== creb1b (Creb1 protein) in Danio rerio ==

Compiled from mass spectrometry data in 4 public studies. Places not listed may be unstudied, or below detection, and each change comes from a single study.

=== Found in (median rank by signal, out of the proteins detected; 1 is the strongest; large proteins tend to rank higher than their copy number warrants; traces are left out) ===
• heart atrium  #440 of 830 (1 study)
• liver  #1200 of 5200 (1 study)
• eye  #1500 of 2700 (1 study)
• larval trunk  #2600 of 5700 (1 study)